== AASS – Lysine ketoglutarate reductase in Oryctolagus cuniculus ==

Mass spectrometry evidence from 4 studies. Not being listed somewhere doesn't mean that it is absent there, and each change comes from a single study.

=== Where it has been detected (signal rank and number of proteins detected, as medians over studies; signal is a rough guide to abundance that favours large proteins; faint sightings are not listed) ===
• heart left ventricle  rank 350 of 4300 (1 study)
• liver (Oryctolagus cuniculus with Rabbit haemorrhagic disease virus)  rank 210 of 1200 (1 study)
• liver  rank 190 of 800 (3 studies, 170 to 390)